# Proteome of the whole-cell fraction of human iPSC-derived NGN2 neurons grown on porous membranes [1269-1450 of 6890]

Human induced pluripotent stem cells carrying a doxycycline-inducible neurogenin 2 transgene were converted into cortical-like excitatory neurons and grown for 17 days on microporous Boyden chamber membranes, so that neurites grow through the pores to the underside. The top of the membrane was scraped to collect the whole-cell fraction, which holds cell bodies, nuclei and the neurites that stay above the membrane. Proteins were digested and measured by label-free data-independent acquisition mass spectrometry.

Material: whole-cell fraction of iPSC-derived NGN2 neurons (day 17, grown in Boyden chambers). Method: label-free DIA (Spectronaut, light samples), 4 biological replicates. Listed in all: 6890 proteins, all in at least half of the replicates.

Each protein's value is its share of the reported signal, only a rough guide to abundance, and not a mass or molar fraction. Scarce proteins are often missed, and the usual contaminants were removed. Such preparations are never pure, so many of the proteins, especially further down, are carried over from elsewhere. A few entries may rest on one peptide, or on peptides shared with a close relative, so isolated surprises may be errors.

Rank	Gene name	Accession	Description	Amount (ppm)	Seen in
1269	HSPA6	P17066	Heat shock 70 kDa protein 6	110	4/4
1270	GCDH	Q92947	Glutaryl-CoA dehydrogenase, mitochondrial	110	4/4
1271	MRPL19	P49406	Large ribosomal subunit protein bL19m	110	4/4
1272	DCTN1	Q14203	Dynactin subunit 1	110	4/4
1273	DNAJC18	Q9H819	DnaJ homolog subfamily C member 18	110	3/4
1274	EMD	P50402	Emerin	110	4/4
1275	PRRC2C	Q9Y520	Protein PRRC2C	110	4/4
1276	EPB41L1	Q9H4G0	Band 4.1-like protein 1	110	4/4
1277	EMC4	Q5J8M3	ER membrane protein complex subunit 4	110	4/4
1278	ORMDL1	Q9P0S3	ORM1-like protein 1	110	4/4
1279	CPE	P16870	Carboxypeptidase E	110	4/4
1280	DTYMK	P23919	Thymidylate kinase	110	4/4
1281	CR1	P17927	Complement receptor type 1	110	4/4
1282	SEC16A	O15027	Protein transport protein Sec16A	100	4/4
1283	ITGB1	P05556	Integrin beta-1	100	4/4
1284	CHCHD1	Q96BP2	Small ribosomal subunit protein mS37	100	4/4
1285	OXSR1	O95747	Serine/threonine-protein kinase OSR1	100	4/4
1286	NARS2	Q96I59	Asparaginyl-tRNA synthetase	100	4/4
1287	UBXN1	Q04323	UBX domain-containing protein 1	100	4/4
1288	MTA2	O94776	Metastasis-associated protein MTA2	100	4/4
1289	GOLT1B	Q9Y3E0	Vesicle transport protein GOT1B	100	4/4
1290	TRMT10C	Q7L0Y3	tRNA methyltransferase 10 homolog C	100	4/4
1291	LANCL1	O43813	Glutathione S-transferase LANCL1	100	4/4
1292	PRKAR2A	P13861	cAMP-dependent protein kinase type II-alpha regulatory subunit	100	4/4
1293	FSD1	Q9BTV5	Fibronectin type III and SPRY domain-containing protein 1	100	4/4
1294	BCKDHA	P12694	2-oxoisovalerate dehydrogenase subunit alpha, mitochondrial	100	4/4
1295	CDK11B	P21127	Cyclin-dependent kinase 11B	100	4/4
1296	SPTBN2	O15020	Spectrin beta chain, non-erythrocytic 2	100	4/4
1297	MYO1B	O43795	Unconventional myosin-Ib	100	4/4
1298	NIPSNAP3A	Q9UFN0	Protein NipSnap homolog 3A	100	4/4
1299	ECHS1	P30084	Enoyl-CoA hydratase, mitochondrial	100	4/4
1300	HPRT1	P00492	Hypoxanthine-guanine phosphoribosyltransferase	100	4/4
1301	MCM2	P49736	DNA replication licensing factor MCM2	100	4/4
1302	CCDC51	Q96ER9	Mitochondrial potassium channel	100	4/4
1303	MMS19	Q96T76	MMS19 nucleotide excision repair protein homolog	100	4/4
1304	RAB21	Q9UL25	Ras-related protein Rab-21	100	4/4
1305	SLC7A1	P30825	High affinity cationic amino acid transporter 1	100	4/4
1306	PES1	O00541	Pescadillo homolog	100	4/4
1307	DDAH2	O95865	Putative hydrolase DDAH2	100	4/4
1308	FGFR1OP2	Q9NVK5	FGFR1 oncogene partner 2	100	4/4
1309	NLGN4X	Q8N0W4	Neuroligin-4, X-linked	100	4/4
1310	ILKAP	Q9H0C8	Integrin-linked kinase-associated serine/threonine phosphatase 2C	100	4/4
1311	ELOB	Q15370	Elongin-B	100	4/4
1312	STARD9	Q9P2P6	StAR-related lipid transfer protein 9	100	4/4
1313	SMU1	Q2TAY7	WD40 repeat-containing protein SMU1	100	4/4
1314	UBE2E1	P51965	Ubiquitin-conjugating enzyme E2 E1	100	4/4
1315	GFM1	Q96RP9	Elongation factor G, mitochondrial	100	4/4
1316	EMC3	Q9P0I2	ER membrane protein complex subunit 3	100	4/4
1317	GNL1	P36915	Guanine nucleotide-binding protein-like 1	100	4/4
1318	PRPF8	Q6P2Q9	Pre-mRNA-processing-splicing factor 8	100	4/4
1319	AK2	P54819	Adenylate kinase 2, mitochondrial	100	4/4
1320	MDC1	Q14676	Mediator of DNA damage checkpoint protein 1	100	4/4
1321	PGAM1	P18669	Phosphoglycerate mutase 1	100	4/4
1322	EIF3H	O15372	Eukaryotic translation initiation factor 3 subunit H	100	4/4
1323	PSME3	P61289	Proteasome activator complex subunit 3	100	4/4
1324	USP10	Q14694	Ubiquitin carboxyl-terminal hydrolase 10	100	4/4
1325	NDUFA11	Q86Y39	NADH dehydrogenase [ubiquinone] 1 alpha subcomplex subunit 11	100	4/4
1326	SMAD2	Q15796	Mothers against decapentaplegic homolog 2	100	4/4
1327	KRT19	P08727	Keratin, type I cytoskeletal 19	100	4/4
1328	PFKP	Q01813	ATP-dependent 6-phosphofructokinase, platelet type	100	4/4
1329	LDAH	Q9H6V9	Lipid droplet-associated hydrolase	100	4/4
1330	ADAR	P55265	Double-stranded RNA-specific adenosine deaminase	100	4/4
1331	GLYR1	Q49A26	Cytokine-like nuclear factor N-PAC	100	4/4
1332	NOP2	P46087	28S rRNA (cytosine(4447)-C(5))-methyltransferase	100	4/4
1333	VCL	P18206	Vinculin	100	4/4
1334	TPM2	P07951	Tropomyosin beta chain	100	4/4
1335	CBL	P22681	E3 ubiquitin-protein ligase CBL	100	4/4
1336	ACAA1	P09110	3-ketoacyl-CoA thiolase, peroxisomal	99	4/4
1337	EIF1AX	P47813	Eukaryotic translation initiation factor 1A, X-chromosomal	99	4/4
1338	DNAJC10	Q8IXB1	DnaJ homolog subfamily C member 10	99	4/4
1339	TMEM109	Q9BVC6	Voltage-gated monoatomic cation channel TMEM109	99	4/4
1340	FLII	Q13045	Protein flightless-1 homolog	99	4/4
1341	NDUFV2	P19404	NADH dehydrogenase [ubiquinone] flavoprotein 2, mitochondrial	99	4/4
1342	GDPD1	Q8N9F7	Lysophospholipase D GDPD1	99	4/4
1343	RUSF1	Q96GQ5	RUS family member 1	99	4/4
1344	CLU	P10909	Clusterin	99	4/4
1345	EML5	Q05BV3	Echinoderm microtubule-associated protein-like 5	99	4/4
1346	YKT6	O15498	Synaptobrevin homolog YKT6	99	4/4
1347	EIF3G	O75821	Eukaryotic translation initiation factor 3 subunit G	98	4/4
1348	MPZL1	O95297	Myelin protein zero-like protein 1	98	4/4
1349	CYB5B	O43169	Cytochrome b5 type B	98	4/4
1350	CPOX	P36551	Oxygen-dependent coproporphyrinogen-III oxidase, mitochondrial	98	4/4
1351	HDHD2	Q9H0R4	Haloacid dehalogenase-like hydrolase domain-containing protein 2	98	4/4
1352	DERL1	Q9BUN8	Derlin-1	98	4/4
1353	MAPRE2	Q15555	Microtubule-associated protein RP/EB family member 2	98	4/4
1354	DGLUCY	Q7Z3D6	D-glutamate cyclase, mitochondrial	98	4/4
1355	DNAJA2	O60884	DnaJ homolog subfamily A member 2	98	4/4
1356	MTAP	Q13126	S-methyl-5'-thioadenosine phosphorylase	97	4/4
1357	LDHA	P00338	L-lactate dehydrogenase A chain	97	4/4
1358	SOD1	P00441	Superoxide dismutase [Cu-Zn]	97	4/4
1359	PTDSS2	Q9BVG9	Phosphatidylserine synthase 2	97	4/4
1360	DCAF7	P61962	DDB1- and CUL4-associated factor 7	97	4/4
1361	AMPH	P49418	Amphiphysin	97	4/4
1362	ESYT2	A0FGR8	Extended synaptotagmin-2	97	4/4
1363	MAGOH/MAGOHB	P61326	Protein mago nashi homolog	97	4/4
1364	GNG3	P63215	Guanine nucleotide-binding protein G(I)/G(S)/G(O) subunit gamma-3	97	4/4
1365	TUBG1	P23258	Tubulin gamma-1 chain	97	4/4
1366	ATP6AP1	Q15904	V-type proton ATPase subunit S1	96	4/4
1367	LCMT1	Q9UIC8	Leucine carboxyl methyltransferase 1	96	4/4
1368	STK11IP	Q8N1F8	Serine/threonine-protein kinase 11-interacting protein	96	4/4
1369	RAB6B	Q9NRW1	Ras-related protein Rab-6B	96	4/4
1370	CHD4	Q14839	Chromodomain-helicase-DNA-binding protein 4	96	4/4
1371	AARSD1	Q9BTE6	Alanyl-tRNA editing protein Aarsd1	96	4/4
1372	ENOPH1	Q9UHY7	Enolase-phosphatase E1	96	4/4
1373	SRP68	Q9UHB9	Signal recognition particle subunit SRP68	96	4/4
1374	NUDT5	Q9UKK9	ADP-sugar pyrophosphatase	96	4/4
1375	TBRG4	Q969Z0	FAST kinase domain-containing protein 4	96	4/4
1376	FARP1	Q9Y4F1	FERM, ARHGEF and pleckstrin domain-containing protein 1	96	4/4
1377	KALRN	O60229	Kalirin	96	4/4
1378	TEX10	Q9NXF1	Testis-expressed protein 10	95	4/4
1379	SUOX	P51687	Sulfite oxidase, mitochondrial	95	4/4
1380	CUL4B	Q13620	Cullin-4B	95	4/4
1381	BRD3	Q15059	Bromodomain-containing protein 3	95	4/4
1382	WDR37	Q9Y2I8	WD repeat-containing protein 37	95	4/4
1383	CLDN6	P56747	Claudin-6	95	4/4
1384	ARL8A	Q96BM9	ADP-ribosylation factor-like protein 8A	95	4/4
1385	NUP54	Q7Z3B4	Nucleoporin p54	95	4/4
1386	UBA2	Q9UBT2	SUMO-activating enzyme subunit 2	95	4/4
1387	EPHB1	P54762	Ephrin type-B receptor 1	94	4/4
1388	CRABP2	P29373	Cellular retinoic acid-binding protein 2	94	4/4
1389	SNCA	P37840	Alpha-synuclein	94	4/4
1390	TNPO2	O14787	Transportin-2	94	4/4
1391	ARPC5L	Q9BPX5	Actin-related protein 2/3 complex subunit 5-like protein	94	4/4
1392	ANKFY1	Q9P2R3	Rabankyrin-5	94	4/4
1393	ASMTL	O95671	Probable bifunctional dTTP/UTP pyrophosphatase/methyltransferase protein	94	4/4
1394	AKR7A2	O43488	Aflatoxin B1 aldehyde reductase member 2	94	4/4
1395	HEXA	P06865	Beta-hexosaminidase subunit alpha	94	4/4
1396	RFC2	P35250	Replication factor C subunit 2	94	4/4
1397	MSMO1	Q15800	Methylsterol monooxygenase 1	94	4/4
1398	NDUFAF3	Q9BU61	NADH dehydrogenase [ubiquinone] 1 alpha subcomplex assembly factor 3	94	4/4
1399	TMEM30A	Q9NV96	Cell cycle control protein 50A	93	4/4
1400	UBFD1	O14562	Ubiquitin domain-containing protein UBFD1	93	4/4
1401	FLOT1	O75955	Flotillin-1	93	4/4
1402	MCM5	P33992	DNA replication licensing factor MCM5	93	4/4
1403	DYNLRB1	Q9NP97	Dynein light chain roadblock-type 1	93	4/4
1404	ALDH18A1	P54886	Delta-1-pyrroline-5-carboxylate synthase	93	4/4
1405	GGCT	O75223	Gamma-glutamylcyclotransferase	93	4/4
1406	ROMO1	P60602	Reactive oxygen species modulator 1	93	4/4
1407	RBM25	P49756	RNA-binding protein 25	93	4/4
1408	PPP2R5E	Q16537	Serine/threonine-protein phosphatase 2A 56 kDa regulatory subunit epsilon isoform	93	4/4
1409	CBR1	P16152	Carbonyl reductase [NADPH] 1	93	4/4
1410	XRCC1	P18887	DNA repair protein XRCC1	93	4/4
1411	DAD1	P61803	Dolichyl-diphosphooligosaccharide--protein glycosyltransferase subunit DAD1	93	4/4
1412	LSM4	Q9Y4Z0	U6 snRNA-associated Sm-like protein LSm4	93	4/4
1413	ARPC5	O15511	Actin-related protein 2/3 complex subunit 5	93	4/4
1414	DST	Q03001	Dystonin	93	4/4
1415	EIF3I	Q13347	Eukaryotic translation initiation factor 3 subunit I	93	4/4
1416	LGALS3BP	Q08380	Galectin-3-binding protein	93	4/4
1417	DTD1	Q8TEA8	D-aminoacyl-tRNA deacylase 1	93	4/4
1418	EWSR1	Q01844	RNA-binding protein EWS	92	4/4
1419	CXXC5	Q7LFL8	CXXC-type zinc finger protein 5	92	4/4
1420	PPM1A	P35813	Protein phosphatase 1A	92	4/4
1421	NUP37	Q8NFH4	Nucleoporin Nup37	92	4/4
1422	DAAM1	Q9Y4D1	Disheveled-associated activator of morphogenesis 1	92	4/4
1423	MCCC2	Q9HCC0	Methylcrotonoyl-CoA carboxylase beta chain, mitochondrial	92	4/4
1424	CAT	P04040	Catalase	92	4/4
1425	DNM1	Q05193	Dynamin-1	92	4/4
1426	SLC35F6	Q8N357	Solute carrier family 35 member F6	92	4/4
1427	ALDH1B1	P30837	Aldehyde dehydrogenase X, mitochondrial	91	4/4
1428	DERL2	Q9GZP9	Derlin-2	91	4/4
1429	GTPBP1	O00178	GTP-binding protein 1	91	4/4
1430	EPS15L1	Q9UBC2	Epidermal growth factor receptor substrate 15-like 1	91	4/4
1431	ARVCF	O00192	Splicing regulator ARVCF	91	4/4
1432	THYN1	Q9P016	Thymocyte nuclear protein 1	91	4/4
1433	EIF2B3	Q9NR50	Translation initiation factor eIF2B subunit gamma	91	4/4
1434	CPSF1	Q10570	Cleavage and polyadenylation specificity factor subunit 1	91	4/4
1435	MRPL55	Q7Z7F7	Large ribosomal subunit protein mL55	91	4/4
1436	WASHC5	Q12768	WASH complex subunit 5	91	4/4
1437	SENP3	Q9H4L4	Sentrin-specific protease 3	91	4/4
1438	PPP2R5D	Q14738	Serine/threonine-protein phosphatase 2A 56 kDa regulatory subunit delta isoform	91	4/4
1439	GPRIN3	Q6ZVF9	G protein-regulated inducer of neurite outgrowth 3	91	4/4
1440	GATD3	P0DPI2	Glutamine amidotransferase-like class 1 domain-containing protein 3, mitochondrial	91	4/4
1441	ACSL1	P33121	Long-chain-fatty-acid--CoA ligase 1	91	4/4
1442	CYFIP1	Q7L576	Cytoplasmic FMR1-interacting protein 1	91	4/4
1443	WRNIP1	Q96S55	ATPase WRNIP1	91	4/4
1444	NECAP1	Q8NC96	Adaptin ear-binding coat-associated protein 1	91	4/4
1445	NAPG	Q99747	Gamma-soluble NSF attachment protein	91	4/4
1446	MAP1S	Q66K74	Microtubule-associated protein 1S	91	4/4
1447	GRSF1	Q12849	G-rich sequence factor 1	91	4/4
1448	COX6B1	P14854	Cytochrome c oxidase subunit 6B1	91	4/4
1449	UBA6	A0AVT1	Ubiquitin-like modifier-activating enzyme 6	90	4/4
1450	NHP2	Q9NX24	H/ACA ribonucleoprotein complex subunit 2	90	4/4